yaf9 (Protein AF-9 homolog) in Schizosaccharomyces pombe

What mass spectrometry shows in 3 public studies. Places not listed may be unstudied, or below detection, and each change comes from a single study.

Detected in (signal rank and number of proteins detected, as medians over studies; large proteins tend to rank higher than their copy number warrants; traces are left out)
cultured cells  rank 2100 of 3600 (1 study)

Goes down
phosphate-free medium for 12 h vs before starvation, in Schizosaccharomyces pombe whole-cell lysates: 1.6x
phosphate-free medium for 24 h vs before starvation, in Schizosaccharomyces pombe whole-cell lysates: 2.1x

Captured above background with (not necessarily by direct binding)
Ino80-3HA pull-down vs untagged control, in anti-HA pull-downs from fission yeast cells: quantified only in Ino80-HA bait (n=3)